**STX6 Syntaxin-6 in Homo sapiens (entries 1 to 249 of 499)**

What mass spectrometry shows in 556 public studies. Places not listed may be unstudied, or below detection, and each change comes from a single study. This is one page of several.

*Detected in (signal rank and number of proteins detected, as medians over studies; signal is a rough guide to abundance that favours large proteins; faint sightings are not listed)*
2-cell embryo  #730 of 6100 (1 study)
germinal vesicle oocytes  #990 of 6000 (1 study)
pheochromocytoma cells  #950 of 3600 (1 study)
KYSE-270 cells  #1500 of 8300 (1 study)
BeWo b30 cells  #1100 of 4000 (1 study)
intestinal organoid monolayers (Homo sapiens with microbial community)  #1400 of 6300 (1 study)
prostate cancer cells  #1500 of 7100 (3 studies, 1400 to 4600)
jejunal enteroids  #1600 of 6700 (1 study)
COR-L24 cells  #1800 of 8500 (1 study)
SK-BR-3 cells  #1400 of 4500 (2 studies, 960 to 1900)
pancreatic cancer cells  #1900 of 6300 (3 studies, 1800 to 2200)
N/TERT-1 keratinocytes  #2000 of 6900 (1 study)
skin organoid epidermis  #2100 of 7100 (1 study)
iPSC-derived microglia  #2000 of 6500 (3 studies, 1500 to 3600)
iPSC-derived dopaminergic neurons  #2500 of 8800 (1 study)
Flp-In 293 cells  #2400 of 7700 (1 study)
OCI-AML3 cells  #1500 of 2900 (1 study)
oocytes  #1200 of 1900 (1 study)
premotor cortex  #1700 of 3700 (1 study)
CD4+ T cells  #2500 of 7700 (2 studies, 1900 to 3100)
HGEK-16 gingival keratinocytes (Homo sapiens with Aggregatibacter aphrophilus with Aggregatibacter actinomycetemcomitans)  #1700 of 3300 (1 study)
blood  #1700 of 3400 (1 study)
temporal cortex  #2000 of 4800 (2 studies, 1900 to 2200)
MCF-7 cells  #2300 of 5900 (23 studies, middle half 1900 to 2900)
prefrontal cortex  #2700 of 8500 (1 study)
H441 cells  #2600 of 7600 (3 studies, 1800 to 4400)
microglia  #2500 of 7200 (1 study)
TT cells  #2700 of 8100 (1 study)
perirhinal cortex  #2100 of 4900 (1 study)
diffuse intrinsic pontine glioma cells  #1800 of 3300 (1 study)
NT2 cells  #2400 of 6100 (2 studies, 1500 to 3300)
HGEK-16 gingival keratinocytes (Homo sapiens with Aggregatibacter aphrophilus)  #1800 of 3300 (1 study)
SK-N-BE(2) cells  #2500 of 6800 (2 studies, 2200 to 2900)
HBLAK cells  #1500 of 2400 (1 study)
bile duct  #2100 of 4600 (1 study)
enteroids  #2500 of 6300 (1 study)
SU.86.86 cells  #2800 of 7900 (1 study)
MD55A3 cells  #2800 of 7700 (1 study)
DLD-1 cells  #2800 of 7800 (4 studies, 2100 to 3300)
valve interstitial cells  #2800 of 7600 (1 study)
JSQ-3 cells  #1800 of 3300 (1 study)
Hs 766T cells  #1700 of 2700 (1 study)
monocytes  #2000 of 3900 (1 study)
HGEK-16 gingival keratinocytes (Homo sapiens with Aggregatibacter actinomycetemcomitans)  #1900 of 3300 (1 study)
SF188 cells  #1800 of 2800 (1 study)
NB1 cells  #3100 of 8300 (2 studies, 2600 to 3500)
CA1 region of hippocampus  #2400 of 5300 (1 study)
HMC3 cells  #3000 of 8100 (2 studies, 2000 to 4000)
iPSC-derived cardiomyocyte differentiation culture  #2200 of 4400 (1 study)
entorhinal cortex  #2300 of 4800 (1 study)
Flp-In T-REx 293 cells  #3100 of 8300 (1 study)
iPS cells  #2900 of 7100 (2 studies, 2800 to 2900)
BT-474 cells  #2600 of 6100 (3 studies, 2500 to 2800)
HCC1937 cells  #2200 of 4100 (1 study)
HGEK-16 gingival keratinocytes  #1900 of 3100 (1 study)
OMM2.3 cells  #2000 of 3300 (1 study)
dentate gyrus  #2400 of 4900 (1 study)
cortical organoids  #2500 of 5400 (2 studies, 2100 to 3000)
lung adenocarcinoma cells  #2900 of 7100 (2 studies, 2500 to 3300)
T47D cells  #2400 of 4800 (5 studies, 1500 to 3100)
iPSC-derived midbrain dopaminergic neurons  #2900 of 6800 (2 studies, 2500 to 3200)
articular chondrocytes  #3000 of 7200 (1 study)
cerebral cortex  #2600 of 5500 (3 studies, 2400 to 2800)
cancer cell lines  #2900 of 6600 (1 study)
ABC-1 cells  #2000 of 3300 (1 study)
rectal cancer  #2200 of 4000 (1 study)
ChiPS4 cells  #2200 of 3900 (1 study)
stem cell-derived islets  #2400 of 4700 (1 study)
intestinal epithelial cell monolayers  #2600 of 5500 (1 study)
DKFZ-BT40 cells  #2700 of 5600 (1 study)
T24 cells  #3100 of 7700 (2 studies, 3000 to 3200)
skin fibroblasts  #3100 of 7300 (2 studies, 1500 to 4600)
induced pluripotent stem cells  #3200 of 7800 (13 studies, middle half 3000 to 4500)
MCF10A cells  #3100 of 7300 (4 studies, 2200 to 3900)
iPSC-derived macrophages  #2600 of 5300 (3 studies, 2400 to 3100)
BT-549 cells  #3000 of 7000 (3 studies, 2500 to 3500)
pancreatic islets  #2800 of 5800 (2 studies, 2100 to 3500)
MV4-11 cells  #3100 of 7000 (4 studies, 2000 to 3600)
breast tumor  #3000 of 6700 (1 study)
iPSC-derived cardiac cells  #3000 of 6800 (1 study)
EA.hy926 cells  #3300 of 7900 (2 studies, 2700 to 3800)
H460 cells  #3000 of 6500 (1 study)
hippocampus  #2500 of 4800 (3 studies, 2300 to 2600)
circulating osteoprogenitor cells  #2000 of 2900 (1 study)
SW480 cells  #3100 of 6900 (7 studies, 2200 to 4500)
Burkitt lymphoma tumor  #2600 of 4900 (1 study)
A2780 cells  #3200 of 7300 (3 studies, 2900 to 4500)
iPSC-derived cortical neurons  #2800 of 5500 (2 studies, 1300 to 4200)
embryonic stem cells  #3200 of 7200 (5 studies, 2500 to 6200)
HCT-15 cells  #2900 of 5900 (2 studies, 2800 to 2900)
leukemic stem/progenitor cells  #3300 of 7800 (1 study)
BT-20 cells  #2900 of 6000 (2 studies, 2100 to 3700)
cerebellum  #2000 of 2900 (1 study)
MEG-01 cells  #3200 of 7400 (1 study)
HaCaT cells  #3600 of 9000 (2 studies, 3200 to 3900)
urothelial tumoroids  #2300 of 3800 (1 study)
neurons  #2900 of 5800 (1 study)
THP-1 macrophages  #2800 of 5500 (5 studies, 2500 to 3200)
A549 cells (Homo sapiens with Influenza A virus)  #3200 of 7300 (2 studies, 3100 to 3400)
urothelial tumor cells  #2300 of 3700 (1 study)
umbilical vein endothelial cells  #2900 of 5600 (2 studies, 2300 to 3400)
OVCAR-3 cells  #3600 of 8700 (2 studies, 3300 to 3900)
Kasumi-1 cells  #2600 of 4500 (1 study)
T cells  #2600 of 4400 (1 study)
kidney  #3100 of 6400 (1 study)
OE19 cells  #2200 of 3200 (1 study)
jejunal mucosa  #3100 of 6400 (1 study)
MelJuSo cells  #3100 of 6700 (1 study)
Huh7 cells (Homo sapiens with SARS coronavirus)  #3100 of 6500 (1 study)
ovarian clear cell carcinoma cells  #3000 of 6100 (1 study)
BE(2)-C cells  #3300 of 7400 (1 study)
pancreatic cancer cell lines  #2300 of 3500 (1 study)
HUVEC  #3600 of 8500 (3 studies, 3100 to 3700)
SQ20B cells  #2200 of 3200 (1 study)
aortic endothelial cells  #3600 of 8600 (1 study)
blastocyst  #3000 of 5800 (1 study)
HT-29 cells  #3600 of 8300 (4 studies, 990 to 5600)
LP-1 cells  #3500 of 8100 (1 study)
granulosa cells  #3000 of 5700 (1 study)
trophectoderm-like cells  #3600 of 8600 (1 study)
frontal cortex  #2500 of 4100 (3 studies, 2200 to 4800)
Panc 10.05 cells  #2900 of 5500 (1 study)
HCT116 cells  #3300 of 7000 (14 studies, middle half 3000 to 4000)
coronary artery smooth muscle cells  #2500 of 3800 (1 study)
keratinocytes  #2600 of 4300 (3 studies, 2000 to 2600)
MDA-MB-231 cells  #3000 of 5800 (20 studies, middle half 2600 to 3500)
HL-60 cells  #3000 of 5600 (2 studies, 2500 to 3400)
OPM-2 cells  #3600 of 8100 (1 study)
HPAF-II cells  #2800 of 4900 (1 study)
brain endothelial cells  #3700 of 8500 (1 study)
OECM-1 cells  #3300 of 6700 (1 study)
SK-MEL-2 cells  #3300 of 6600 (1 study)
kidney endothelial cells  #3700 of 8500 (1 study)
THP-1 cells  #3200 of 6000 (7 studies, 880 to 4600)
double-positive cells  #3100 of 5800 (1 study)
iPSC-derived cardiomyocytes  #3300 of 6500 (3 studies, 3000 to 4000)
macrophages  #2500 of 3900 (1 study)
monocyte-derived macrophages  #3100 of 5800 (4 studies, 2200 to 3700)
22Rv1 cells  #3000 of 5600 (6 studies, 1500 to 4800)
urinary bladder  #2800 of 4600 (1 study)
LX-2 cells  #3500 of 7300 (2 studies, 3300 to 3700)
OV231 cells  #3500 of 7200 (1 study)
endothelial colony forming cells  #3700 of 8300 (1 study)
HEK293 Flp-In cells  #3800 of 8400 (1 study)
Calu-3 cells  #3600 of 7400 (2 studies, 3500 to 3700)
jejunal enterocytes  #3200 of 6200 (1 study)
fibroblasts  #3600 of 7500 (2 studies, 3100 to 4100)
lung endothelial cells  #3800 of 8500 (1 study)
Ewing sarcoma cells  #3600 of 7300 (1 study)
cardiac endothelial cells  #3800 of 8400 (1 study)
HBEC3-KT cells  #2800 of 4600 (1 study)
liver  #3200 of 5800 (2 studies, 2200 to 4200)
Caco-2 cells (Homo sapiens with Severe acute respiratory syndrome coronavirus 2)  #3200 of 5900 (2 studies, 2800 to 3700)
HT-1080 cells  #3900 of 8500 (2 studies, 3800 to 3900)
lung  #3900 of 8800 (3 studies, 3800 to 4700)
oral squamous cell carcinoma  #2800 of 4600 (1 study)
dermal lymphatic endothelial cells  #2900 of 4600 (1 study)
iPSC-derived neural cells  #3800 of 8300 (1 study)
WaGa cells (Homo sapiens with Merkel cell polyomavirus)  #2700 of 4000 (1 study)
patient-derived tumoroids  #3500 of 6600 (1 study)
colorectal tumor  #3800 of 8000 (2 studies, 3200 to 4400)
EBC-1 cells  #3000 of 5000 (2 studies, 1300 to 4700)
liver endothelial cells  #3900 of 8400 (1 study)
colon organoids  #3700 of 7500 (1 study)
glioblastoma cells  #3600 of 7200 (3 studies, 3000 to 4500)
mobilized peripheral blood CD34+ cells  #3900 of 8300 (1 study)
LS1034 cells  #3800 of 7900 (1 study)
N/TERT keratinocytes  #2900 of 4700 (1 study)
tonsil  #3000 of 5000 (1 study)
A673 cells  #3400 of 6300 (1 study)
telencephalic organoids  #3300 of 5900 (1 study)
blood outgrowth endothelial cells  #3900 of 8300 (1 study)
HEK293A cells  #2900 of 4400 (1 study)
Ishikawa cells  #3600 of 6800 (1 study)
MM.1S cells  #3400 of 6100 (6 studies, 2900 to 4600)
cerebral organoids  #3400 of 6100 (4 studies, 1700 to 4200)
gastric cancer cell lines  #3800 of 7500 (1 study)
esophagus  #3000 of 4600 (2 studies, 2100 to 3800)
dermal fibroblasts  #3300 of 5800 (4 studies, 2300 to 4300)
white matter  #3600 of 6900 (1 study)
Calu-3 cells (Homo sapiens with Severe acute respiratory syndrome coronavirus 2)  #3800 of 7400 (3 studies, 3800 to 5000)
H1299 cells  #3800 of 7500 (2 studies, 3300 to 4300)
Caco-2 cells  #3400 of 6000 (4 studies, 2900 to 3900)
skin  #3200 of 5400 (1 study)
lymphoma cell lines  #4200 of 9100 (1 study)
MFM223 and MDA-MB-231 cells  #3700 of 6900 (1 study)
SK-N-BE(2)-C cells  #3000 of 4700 (1 study)
Merkel cell carcinoma xenograft tumor (Homo sapiens with Mus musculus)  #4600 of 11000 (1 study)
medulloblastoma  #3900 of 7700 (2 studies, 3100 to 4700)
SUM159PT cells  #3300 of 5500 (3 studies, 3300 to 3700)
HepG2 cells  #3800 of 7500 (12 studies, middle half 3600 to 4400)
U251 cells  #3600 of 6600 (2 studies)
aortic smooth muscle cells  #3200 of 5300 (1 study)
DKFZ-BT66 cells  #3400 of 5700 (1 study)
LNCaP cells  #3600 of 6400 (4 studies, 3300 to 3900)
AML cells  #3500 of 6300 (2 studies, 3100 to 4000)
SNU-387 cells  #3600 of 6300 (2 studies, 3000 to 4100)
pelvis bone marrow  #3300 of 5500 (1 study)
pancreatic tumor  #3900 of 7600 (1 study)
MIA PaCa-2 cells  #3400 of 5600 (6 studies, 2700 to 4200)
A375R cells  #3400 of 5600 (1 study)
hepatic stellate cells  #3600 of 6400 (1 study)
HEK293 cells  #3900 of 7400 (18 studies, middle half 3600 to 4300)
cholangiocytes  #3900 of 7500 (1 study)
SK-MEL-28 cells  #4700 of 11000 (1 study)
NT2-D1 cells  #3100 of 4800 (1 study)
dermal microvascular endothelial cells  #3700 of 6700 (2 studies, 3300 to 4100)
GSC456 glioblastoma stem cells  #3800 of 7000 (1 study)
foreskin fibroblasts  #3900 of 7200 (1 study)
placenta barrier model  #3800 of 7000 (1 study)
Ramos cells  #3700 of 6700 (2 studies, 3200 to 4300)
fibroblasts (Homo sapiens with human cytomegalovirus)  #3700 of 6600 (1 study)
LM3 cells  #3300 of 5300 (1 study)
fibroblasts (Homo sapiens with Murine respirovirus)  #3900 of 7300 (1 study)
peripheral blood AML blasts  #3400 of 5500 (1 study)
NCI-H660 cells  #4500 of 9500 (1 study)
iPSC-derived midbrain progenitor cells  #3800 of 6700 (1 study)
bronchial epithelial cells  #3400 of 5500 (1 study)
OCI-AML2 cells  #3100 of 4400 (1 study)
Jurkat cells  #4000 of 7500 (7 studies, 2300 to 4800)
A375 cells  #3600 of 6000 (10 studies, middle half 3100 to 3800)
head and neck squamous cell carcinoma tumor  #4400 of 9200 (1 study)
K562 cells  #3900 of 7000 (10 studies, middle half 3300 to 4600)
cancer-associated fibroblasts  #3800 of 6700 (2 studies, 2700 to 4900)
WM239A cells  #3900 of 7200 (1 study)
neural stem cells  #4300 of 8400 (2 studies, 4100 to 4400)
bronchial epithelial cells (Homo sapiens with Severe acute respiratory syndrome coronavirus 2)  #3400 of 5400 (1 study)
cultured adipocytes  #3600 of 6000 (1 study)
vertebra bone marrow  #3400 of 5400 (1 study)
NCI-H2030 cells  #3700 of 6200 (1 study)
PANC-1 cells  #4000 of 7200 (4 studies, 1300 to 4400)
pericytes (Homo sapiens with Severe acute respiratory syndrome coronavirus 2)  #3800 of 6500 (1 study)
brain  #3300 of 5100 (3 studies, 2200 to 3400)
HPNE cells  #3300 of 4900 (1 study)
iPSC-derived neurons  #4200 of 8100 (3 studies, 4200 to 5000)
bronchoalveolar lavage fluid  #3200 of 4600 (1 study)
U-87 MG cells  #4200 of 7900 (2 studies, 4100 to 4200)
pericytes (Homo sapiens with Human immunodeficiency virus 1 with Severe acute respiratory syndrome coronavirus 2)  #3800 of 6500 (1 study)
Capan-2 cells  #3300 of 4900 (1 study)
Hs 578T cells  #3500 of 5500 (1 study)
U2OS cells  #3900 of 6700 (4 studies, 3000 to 4400)
HEK293T cells  #4000 of 7200 (13 studies, middle half 3400 to 4500)
A549 cells  #4100 of 7500 (9 studies, middle half 4000 to 4600)
peripheral blood mononuclear cells  #3700 of 6300 (3 studies, 2700 to 4300)
bronchial epithelial cells (Homo sapiens with Severe acute respiratory syndrome-related coronavirus)  #3500 of 5400 (1 study)
peripheral blood leukemia cells  #3500 of 5500 (1 study)
IMR-90 cells  #4100 of 7500 (1 study)
pancreas  #3800 of 6300 (2 studies, 3500 to 4000)
KURAMOCHI cells  #3400 of 5100 (1 study)